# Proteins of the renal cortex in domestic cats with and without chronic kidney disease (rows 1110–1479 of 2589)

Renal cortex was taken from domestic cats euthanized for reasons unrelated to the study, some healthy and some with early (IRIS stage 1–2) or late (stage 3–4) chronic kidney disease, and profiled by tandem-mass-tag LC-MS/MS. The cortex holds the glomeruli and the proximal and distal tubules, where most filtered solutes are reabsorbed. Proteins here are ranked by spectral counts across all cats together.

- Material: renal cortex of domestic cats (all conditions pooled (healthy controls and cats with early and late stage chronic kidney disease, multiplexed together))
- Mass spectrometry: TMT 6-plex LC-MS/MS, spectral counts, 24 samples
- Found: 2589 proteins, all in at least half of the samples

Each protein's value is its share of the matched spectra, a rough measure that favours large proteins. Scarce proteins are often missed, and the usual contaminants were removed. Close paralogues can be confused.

Symbol	Description	Abundance (ppm)	Detected in
SNCA	Alpha-synuclein	240	24/24
A0ABI8ADZ2	Ribosomal protein L23/L25 N-terminal domain-containing protein	240	24/24
SBDS	Ribosome maturation protein SBDS	240	24/24
TBCA	Tubulin-specific chaperone A	240	24/24
ASPN	Asporin	240	24/24
FIS1	Fission, mitochondrial 1	240	24/24
IPO7	Importin N-terminal domain-containing protein	240	24/24
AK6	Joining chain of multimeric IgA and IgM	240	24/24
ANP32E	Acidic leucine-rich nuclear phosphoprotein 32 family member	240	24/24
GNS	N-acetylglucosamine-6-sulfatase	240	24/24
PDHX	Dihydrolipoamide acetyltransferase component of pyruvate dehydrogenase complex	240	24/24
RPA1	Replication protein A subunit	240	24/24
UQCRB	Cytochrome b-c1 complex subunit 7	240	24/24
MGST3	Microsomal glutathione S-transferase 3	240	24/24
PCBP2	K Homology domain-containing protein	240	24/24
EML2	EMAP like 2	240	24/24
C11orf58	Small acidic protein	240	24/24
EIF5	Eukaryotic translation initiation factor 5	240	24/24
SGTA	Small glutamine-rich tetratricopeptide repeat-containing protein alpha	240	24/24
AKR1C3	NADP-dependent oxidoreductase domain-containing protein	240	23/24
MIX23	Protein MIX23	240	24/24
NIF3L1	NIF3-like protein 1	240	24/24
BAIAP2	BAR/IMD domain-containing adapter protein 2	230	24/24
GALK1	Galactokinase 1	230	24/24
EIF3I	Eukaryotic translation initiation factor 3 subunit I	230	24/24
PRKACA	cAMP-dependent protein kinase catalytic subunit alpha	230	24/24
RPL17	Large ribosomal subunit protein uL22	230	24/24
GMPR	GMP reductase	230	24/24
EIF4A1	RNA helicase	230	24/24
RAB21	protein-serine/threonine phosphatase	230	24/24
LOC101093982	Coronin	230	24/24
ALAD	Delta-aminolevulinic acid dehydratase	230	24/24
KLC4	Kinesin light chain	230	24/24
FKBP3	peptidylprolyl isomerase	230	24/24
FARSA	Phenylalanine--tRNA ligase alpha subunit	230	24/24
SIRT2	NAD-dependent protein deacetylase sirtuin-2	230	24/24
FOXRED1	FAD-dependent oxidoreductase domain-containing protein 1	230	24/24
NPL	N-acetylneuraminate lyase	230	24/24
TPT1	Translationally-controlled tumor protein	230	24/24
DNAJA1	DnaJ heat shock protein family (Hsp40) member A1	230	24/24
ERH	Enhancer of rudimentary homolog	230	24/24
HMOX2	heme oxygenase (biliverdin-producing)	230	24/24
PITPNA	Phosphatidylinositol transfer protein alpha isoform	230	24/24
SET	SET nuclear proto-oncogene	230	24/24
RPS6KA1	Ribosomal protein S6 kinase	230	24/24
QARS1	glutamine--tRNA ligase	230	24/24
ADA	adenosine deaminase	230	24/24
RPL28	Large ribosomal subunit protein eL28	230	24/24
FAM151A	Protein FAM151A	230	24/24
ECHDC3	Enoyl-CoA hydratase domain-containing protein 3, mitochondrial	230	24/24
ADAM10	Disintegrin and metalloproteinase domain-containing protein 10	230	24/24
RPS11	Small ribosomal subunit protein uS17	230	24/24
FUS	FUS RNA binding protein	230	24/24
XPNPEP2	X-prolyl aminopeptidase 2	230	24/24
UBA6	Ubiquitin-activating enzyme E1 C-terminal domain-containing protein	230	24/24
IGFBP7	Insulin like growth factor binding protein 7	230	24/24
RPS6	Small ribosomal subunit protein eS6	230	24/24
SEC23B	Protein transport protein SEC23	230	24/24
A0ABI7XZQ9	Tim10-like domain-containing protein	230	24/24
RBM14	RRM domain-containing protein	230	23/24
OXSR1	Serine/threonine-protein kinase OSR1	230	24/24
RPL23	Large ribosomal subunit protein uL14	230	24/24
CPPED1	Serine/threonine-protein phosphatase CPPED1	230	24/24
M3WB02	Galectin	230	23/24
CD2AP	CD2 associated protein	230	24/24
PPIB	Peptidyl-prolyl cis-trans isomerase	230	24/24
RPL18	Ribosomal protein L18	230	24/24
PCMT1	Protein-L-isoaspartate(D-aspartate) O-methyltransferase	220	24/24
ABCD1	ATP binding cassette subfamily D member 1	220	24/24
PALM	Paralemmin-1	220	24/24
CPNE1	C2 domain-containing protein	220	24/24
KYAT1	Aminotransferase class I/classII large domain-containing protein	220	24/24
PRPF19	Pre-mRNA-processing factor 19	220	24/24
RPS16	Small ribosomal subunit protein uS9	220	24/24
LARS1	leucine--tRNA ligase	220	23/24
DSTN	ADF-H domain-containing protein	220	24/24
VAPA	Vesicle-associated membrane protein-associated protein A	220	24/24
SLC22A12	Major facilitator superfamily (MFS) profile domain-containing protein	220	24/24
CLPP	ATP-dependent Clp protease proteolytic subunit	220	24/24
RPS23	Small ribosomal subunit protein uS12	220	24/24
LOC101088902	Sulfotransferase	220	24/24
GPRC5C	G-protein coupled receptors family 3 profile domain-containing protein	220	24/24
COPS6	COP9 signalosome complex subunit 6	220	24/24
USH1C	PDZ domain-containing protein	220	24/24
NPLOC4	NPL4 homolog, ubiquitin recognition factor	220	23/24
OPLAH	5-oxoprolinase, ATP-hydrolysing	220	24/24
Feca-DRB	MHC class II antigen beta chain	220	22/24
RPL34	Large ribosomal subunit protein eL34	220	24/24
NDUFA6	NADH dehydrogenase [ubiquinone] 1 alpha subcomplex subunit 6	220	24/24
PNPO	pyridoxal 5'-phosphate synthase	220	24/24
SRSF1	RRM domain-containing protein	220	24/24
C7	Complement component C7	220	24/24
KHDRBS1	K Homology domain-containing protein	220	24/24
NES	IF rod domain-containing protein	220	24/24
COX15	Cytochrome c oxidase assembly homolog COX15	220	24/24
ITIH3	Inter-alpha-trypsin inhibitor heavy chain H3	220	24/24
FBLL1	Fibrillarin	220	24/24
ELOA	Elongin-A	220	24/24
ERGIC1	Endoplasmic reticulum-Golgi intermediate compartment protein	220	24/24
SLC4A1	Anion exchange protein	220	24/24
COX11	EF-hand domain-containing protein	220	24/24
FAM162A	Protein FAM162A	220	24/24
COL1A1	Collagen type I alpha 1 chain	220	24/24
PDPR	Rhodanese domain-containing protein	220	23/24
CD44	CD44 antigen	220	24/24
NQO1	NAD(P)H dehydrogenase [quinone] 1	220	24/24
A0ABI8AI28	HTH cro/C1-type domain-containing protein	220	24/24
AHSA1	Activator of Hsp90 ATPase AHSA1-like N-terminal domain-containing protein	210	24/24
A0ABI7WZ43	Metaxin-1	210	23/24
NIT1	CN hydrolase domain-containing protein	210	24/24
NAGA	Alpha-galactosidase	210	24/24
FLAI-H	MHC class I antigen	210	24/24
S100A11	Protein S100	210	24/24
GTPBP3	N-acetylglucosamine-6-phosphate deacetylase	210	24/24
CA3	Carbonic anhydrase	210	24/24
OGN	Mimecan	210	24/24
MTX2	Metaxin 2	210	24/24
UBQLN1	Ubiquitin-like domain-containing protein	210	24/24
LOC105260418	Large ribosomal subunit protein eL33	210	24/24
CLCC1	Chloride channel CLIC-like protein 1	210	24/24
RPL30	Large ribosomal subunit protein eL30	210	24/24
FAM114A2	Family with sequence similarity 114 member A2	210	24/24
P4HA1	Prolyl 4-hydroxylase subunit alpha-1	210	24/24
GNPDA2	Glucosamine-6-phosphate isomerase	210	24/24
MOGS	Mannosyl-oligosaccharide glucosidase	210	24/24
LOC101092708	60S ribosomal protein L21	210	24/24
SCPEP1	Carboxypeptidase	210	22/24
CBX3	Chromobox 3	210	24/24
RPL10	Ribosomal protein L10e/L16 domain-containing protein	210	24/24
PPIF	Peptidyl-prolyl cis-trans isomerase	210	24/24
NARS1	Asparagine--tRNA ligase, cytoplasmic	210	24/24
NENF	Cytochrome b5 heme-binding domain-containing protein	210	24/24
PSMC3	ATP binding cassette subfamily E member 1	210	24/24
TMED5	GOLD domain-containing protein	210	24/24
C5	Complement C5	210	24/24
SF1	Splicing factor 1	210	24/24
COMT	catechol O-methyltransferase	210	24/24
PAPSS1	Uncharacterized protein	210	24/24
HNRNPUL1	Uncharacterized protein	210	24/24
SEC61A1	Translocon Sec61/SecY plug domain-containing protein	210	24/24
A0ABI8A8H2	Cytochrome b-c1 complex subunit 6	210	24/24
A0ABI7X0R5	Anaphylatoxin-like domain-containing protein	210	24/24
A0ABI7ZE74	Cathepsin H	210	24/24
DCN	Decorin	210	24/24
GNA11	Guanine nucleotide-binding protein subunit alpha	210	24/24
RAB5A	RAB5A, member RAS oncogene family	210	24/24
COQ5	2-methoxy-6-polyprenyl-1,4-benzoquinol methylase, mitochondrial	210	24/24
NDUFB9	NADH dehydrogenase [ubiquinone] 1 beta subcomplex subunit 9	210	24/24
A0ABI7ZZ18	Basic leucine zipper and W2 domains 1	210	23/24
SF3A3	Matrin-type domain-containing protein	210	24/24
XPO7	Importin N-terminal domain-containing protein	210	23/24
ACSF3	Acyl-CoA synthetase family member 3	200	24/24
SAA	Serum amyloid A protein	200	24/24
RBM4B	RNA binding motif protein 4B	200	24/24
EIF1	SUI1 domain-containing protein	200	24/24
MTCH2	Mitochondrial carrier 2	200	24/24
HPRT1	Hypoxanthine phosphoribosyltransferase	200	24/24
PALM3	Paralemmin 3	200	24/24
SLC12A2	Solute carrier family 12 member 2	200	24/24
FKBP2	peptidylprolyl isomerase	200	24/24
VPS13A	Vacuolar protein sorting 13 homolog A	200	23/24
NDUFB7	NADH dehydrogenase [ubiquinone] 1 beta subcomplex subunit 7	200	24/24
RALY	RRM domain-containing protein	200	24/24
YBX1	Y-box binding protein 1	200	24/24
LOC109496317	Lipocalin/cytosolic fatty-acid binding domain-containing protein	200	24/24
RAD23A	UV excision repair protein RAD23	200	24/24
DERA	deoxyribose-phosphate aldolase	200	24/24
ANKFY1	Ankyrin repeat and FYVE domain containing 1	200	24/24
STK24	non-specific serine/threonine protein kinase	200	24/24
SLC22A1	Major facilitator superfamily (MFS) profile domain-containing protein	200	24/24
A0ABI7Y275	Ig-like domain-containing protein	200	24/24
RAB6A	RAB6A, member RAS oncogene family	200	24/24
PTPN6	Tyrosine-protein phosphatase non-receptor type	200	24/24
DYSF	C2 domain-containing protein	200	22/24
NUTF2	NTF2-related export protein	200	24/24
RMDN1	Regulator of microtubule dynamics protein 1	200	24/24
GPS1	PCI domain-containing protein	200	24/24
LOC101094088	AIG1-type G domain-containing protein	200	24/24
PFDN5	Prefoldin subunit 5	200	24/24
A0ABI7VPR5	acid phosphatase	200	24/24
LZIC	Beta-catenin-interacting ICAT domain-containing protein	200	24/24
PLAA	Phospholipase A2 activating protein	200	24/24
PCYT2	ethanolamine-phosphate cytidylyltransferase	200	24/24
SERPINF2	Serpin domain-containing protein	200	24/24
MECR	Enoyl-[acyl-carrier-protein] reductase, mitochondrial	190	24/24
EIF3L	Eukaryotic translation initiation factor 3 subunit L	190	24/24
PSMA1	Proteasome subunit alpha type-1	190	23/24
FDX1	Adrenal ferredoxin	190	24/24
MAPRE2	Microtubule associated protein RP/EB family member 2	190	24/24
EPB41	Protein 4.1	190	24/24
TBC1D10A	Rab-GAP TBC domain-containing protein	190	24/24
CYB5A	Cytochrome b5 heme-binding domain-containing protein	190	24/24
GLRX	Glutaredoxin-1	190	24/24
RCC2	Regulator of chromosome condensation 2	190	24/24
IFI30	Gamma-interferon-inducible lysosomal thiol reductase	190	24/24
SNTB2	Syntrophin beta 2	190	24/24
NUMA1	Nuclear mitotic apparatus protein 1 N-terminal hook domain-containing protein	190	24/24
AMT	Aminomethyltransferase	190	24/24
TTLL12	Tubulin--tyrosine ligase-like protein 12 SET-like domain-containing protein	190	24/24
PLEKHA5	Pleckstrin homology domain containing A7	190	23/24
MYO18A	Myosin XVIIIA	190	24/24
JUP	Junction plakoglobin	190	24/24
DDX6	RNA helicase	190	24/24
GCSH	Glycine cleavage system H protein	190	24/24
TOLLIP	Toll interacting protein	190	24/24
CRABP1	Cellular retinoic acid binding protein 1	190	24/24
ESYT2	Extended synaptotagmin 2	190	24/24
EIF1AY	Eukaryotic translation initiation factor 4C	190	24/24
ATP5F1D	ATP synthase F(1) complex subunit delta, mitochondrial	190	24/24
NDUFS4	NADH dehydrogenase [ubiquinone] iron-sulfur protein 4, mitochondrial	190	24/24
HNRNPAB	RRM domain-containing protein	190	24/24
RAI14	Retinoic acid induced 14	190	24/24
PPP1R12A	Protein phosphatase 1 regulatory subunit	190	22/24
CD63	CD63 antigen	190	24/24
A0ABI7ZHL7	Casein kinase II subunit beta	190	24/24
FLOT1	Flotillin	190	24/24
MMAB	Cobalamin adenosyltransferase-like domain-containing protein	190	24/24
DYNC1LI1	Dynein light intermediate chain	190	23/24
PFN2	Profilin	190	24/24
DYNC1LI2	Dynein light intermediate chain	190	24/24
RPL22	Large ribosomal subunit protein eL22	190	24/24
PUF60	Poly(U)-binding-splicing factor PUF60	190	24/24
A0ABI7VQR8	Biliverdin reductase catalytic domain-containing protein	190	24/24
ACBD3	Acyl-CoA binding domain containing 3	190	24/24
RAB10	small monomeric GTPase	190	24/24
NID1	Nidogen 1	190	24/24
TSG101	UEV domain-containing protein	190	24/24
RRAS2	RAS related 2	190	24/24
ELAVL1	ELAV-like protein	190	24/24
PABPC4	Polyadenylate-binding protein	190	24/24
GMFB	Glia maturation factor	190	24/24
NDUFA12	NADH dehydrogenase [ubiquinone] 1 alpha subcomplex subunit 12	190	24/24
TSPAN8	Tetraspanin	190	24/24
ICAM1	Intercellular adhesion molecule 1	190	24/24
CCDC93	Coiled-coil domain-containing protein 93	180	24/24
EIF3K	Eukaryotic translation initiation factor 3 subunit K	180	24/24
EOGT	EGF domain-specific O-linked N-acetylglucosamine transferase	180	24/24
TWF2	Toll-like receptor 9	180	24/24
A0ABI7WC10	Actin-related protein 2/3 complex subunit	180	24/24
ACSS3	Acyl-CoA synthetase short-chain family member 3, mitochondrial	180	23/24
A0ABI7XVY1	NADH dehydrogenase [ubiquinone] 1 beta subcomplex subunit 5, mitochondrial	180	24/24
EIF4B	RRM domain-containing protein	180	24/24
CTSC	Dipeptidyl peptidase 1	180	24/24
A0A291NHE9	IgG constant region	180	24/24
DPP7	Dipeptidyl peptidase 7	180	24/24
COX7A2L	BTB domain-containing protein	180	24/24
HACD3	Very-long-chain (3R)-3-hydroxyacyl-CoA dehydratase	180	24/24
CRIP2	Cysteine-rich protein 2	180	24/24
PRPSAP1	Phosphoribosyl pyrophosphate synthetase associated protein 1	180	24/24
TIMM13	Mitochondrial import inner membrane translocase subunit	180	24/24
A0ABI7X503	Multiple coagulation factor deficiency 2, ER cargo receptor complex subunit	180	24/24
GAA	Lysosomal alpha-glucosidase	180	24/24
ERLIN2	Erlin	180	24/24
HNRNPH3	RRM domain-containing protein	180	24/24
AGK	Acylglycerol kinase, mitochondrial	180	24/24
NUDT5	Nudix hydrolase domain-containing protein	180	24/24
TMED9	GOLD domain-containing protein	180	24/24
PAH	phenylalanine 4-monooxygenase	180	24/24
HSPA2	Heat shock protein family A (Hsp70) member 2	180	21/24
A0ABI7W566	Chitinase domain-containing protein 1	180	24/24
A0ABI7ZT71	ATPase inhibitor, mitochondrial	180	24/24
ATP5MG	ATP synthase subunit g, mitochondrial	180	24/24
PHYHIPL	Fibronectin type-III domain-containing protein	180	24/24
SH3BGRL	SH3 domain-binding glutamic acid-rich-like protein 1	180	24/24
HIP1	Huntingtin interacting protein 1	180	24/24
MIOX	Inositol oxygenase	180	24/24
TJP2	Tight junction protein 2	180	24/24
IMPDH2	Inosine-5'-monophosphate dehydrogenase	180	24/24
A0ABI7WXP0	COP9 signalosome subunit 8	180	24/24
ACOX1	Acyl-coenzyme A oxidase	180	24/24
HEXA	Beta-hexosaminidase	180	24/24
TTR	Transthyretin	180	24/24
PTGR2	Prostaglandin reductase 2	180	24/24
PPM1F	PPM-type phosphatase domain-containing protein	180	24/24
WASF2	Wiskott-Aldrich syndrome protein family member	180	24/24
USP7	Ubiquitin carboxyl-terminal hydrolase 7	180	23/24
PGP	Glycerol-3-phosphate phosphatase	180	24/24
EIF3J	Eukaryotic translation initiation factor 3 subunit J	180	23/24
NDUFS8	NADH dehydrogenase [ubiquinone] iron-sulfur protein 8, mitochondrial	180	24/24
CSE1L	Exportin-2	180	24/24
LOC101096765	FAM21/CAPZIP domain-containing protein	180	24/24
LARP1	HTH La-type RNA-binding domain-containing protein	180	23/24
GLB1	Beta-galactosidase	180	24/24
PSMB3	Proteasome subunit beta	180	24/24
KGD4	Alpha-ketoglutarate dehydrogenase subunit 4	170	24/24
CACYBP	Calcyclin-binding protein	170	24/24
SYPL1	Synaptophysin like 1	170	24/24
PSMD7	MPN domain-containing protein	170	24/24
A0ABI8A1V5	40S ribosomal protein S15	170	24/24
COPS2	COP9 signalosome complex subunit 2	170	24/24
VASP	WH1 domain-containing protein	170	24/24
FARSB	Phenylalanine--tRNA ligase beta subunit	170	24/24
SNU13	NHP2-like protein 1	170	23/24
AQP1	Aquaporin-1	170	24/24
SFXN3	Sidoreflexin	170	24/24
PIP4K2A	Phosphatidylinositol 5-phosphate 4-kinase type-2 alpha	170	24/24
NUDT7	Nudix hydrolase domain-containing protein	170	24/24
CRP	Pentraxin family member	170	24/24
PPM1B	protein-serine/threonine phosphatase	170	24/24
ATP5MF	ATP synthase F(0) complex subunit f, mitochondrial	170	24/24
UCHL3	Ubiquitin carboxyl-terminal hydrolase	170	24/24
TUBA5	Tubulin alpha chain	170	24/24
COPS5	MPN domain-containing protein	170	24/24
UQCRQ	Cytochrome b-c1 complex subunit 8	170	24/24
SRPRB	Signal recognition particle receptor subunit beta	170	24/24
PRKAG1	5'-AMP-activated protein kinase subunit gamma-1	170	24/24
CTPS2	CTP synthase	170	23/24
NIBAN1	Niban 1/2/3 domain-containing protein	170	24/24
A0ABI8A1V2	PDZ and LIM domain protein 2	170	24/24
PCNA	DNA sliding clamp PCNA	170	24/24
TMX1	Thioredoxin domain-containing protein	170	24/24
NAPG	Gamma-soluble NSF attachment protein	170	23/24
DCTN3	Dynactin subunit 3	170	24/24
EIF3H	Eukaryotic translation initiation factor 3 subunit H	170	24/24
NADK2	NAD kinase 2, mitochondrial	170	22/24
PHYKPL	5-phosphohydroxy-L-lysine phospho-lyase	170	24/24
FETUB	Cystatin fetuin-B-type domain-containing protein	170	24/24
UBAP2L	UBA domain-containing protein	170	24/24
MRC1	Mannose receptor C-type 1	170	24/24
DNAJC11	J domain-containing protein	170	24/24
CSK	Tyrosine-protein kinase	170	22/24
RPL24	Large ribosomal subunit protein eL24	170	24/24
SLK	non-specific serine/threonine protein kinase	170	24/24
TSN	Translin	170	24/24
THEM4	Acyl-coenzyme A thioesterase THEM4	170	24/24
GMPR2	GMP reductase	170	24/24
UBE2K	E2 ubiquitin-conjugating enzyme	170	24/24
SCLY	Selenocysteine lyase	170	21/24
PTPN11	Tyrosine-protein phosphatase non-receptor type	170	23/24
A0ABI7YDQ4	EF-hand domain family member D1	170	24/24
NLRX1	NLR family member X1	170	24/24
H2BC18	Histone H2B	170	24/24
MMP7	Matrilysin	170	24/24
PTGIS	Prostacyclin synthase	170	24/24
NCLN	Nicalin	160	24/24
SCAMP1	Secretory carrier-associated membrane protein	160	24/24
TCEA1	Transcription elongation factor A1	160	24/24
OLFML3	Olfactomedin like 3	160	23/24
A0ABI7ZZG6	Isochorismatase domain containing 2	160	24/24
CSAD	Cysteine sulfinic acid decarboxylase	160	24/24
EPHX1	Epoxide hydrolase N-terminal domain-containing protein	160	24/24
CRK	Adapter molecule crk	160	24/24
AIMP2	Aminoacyl tRNA synthase complex-interacting multifunctional protein 2	160	24/24
MFN2	Dynamin-type G domain-containing protein	160	24/24
LPGAT1	Lysophosphatidylglycerol acyltransferase 1	160	24/24
STAT3	Signal transducer and activator of transcription	160	24/24
ATP2B3	Calcium-transporting ATPase	160	24/24
CARS2	cysteine--tRNA ligase	160	24/24
APOC3	Apolipoprotein C-III	160	24/24
NUCKS1	Nuclear casein kinase and cyclin dependent kinase substrate 1	160	24/24
EPN1	ENTH domain-containing protein	160	24/24
ABLIM1	Actin binding LIM protein 1	160	24/24
CNN1	Calponin	160	23/24
DNAJB11	DnaJ homolog subfamily B member 11	160	24/24
FLOT2	Flotillin	160	24/24
A0ABI7ZZK2	Vinculin	160	24/24
HDGFL3	PWWP domain-containing protein	160	24/24
H1-4	H15 domain-containing protein	160	24/24
SEC13	Protein SEC13 homolog	160	24/24
PHF5A	PHD finger protein 5A	160	24/24
ITGA3	Integrin subunit alpha 3	160	24/24
PPIL1	Peptidyl-prolyl cis-trans isomerase	160	24/24
PDAP1	Casein kinase substrate phosphoprotein PP28 domain-containing protein	160	24/24
SPRYD4	B30.2/SPRY domain-containing protein	160	23/24
RAP1A	small monomeric GTPase	160	23/24
SART3	RRM domain-containing protein	160	24/24
HTATIP2	Protein HTATIP2	160	23/24
FCHO2	F-BAR domain only protein 2	160	24/24
A0ABI7Z3T4	26S proteasome non-ATPase regulatory subunit 9	160	24/24
PEX19	Peroxisomal biogenesis factor 19	160	22/24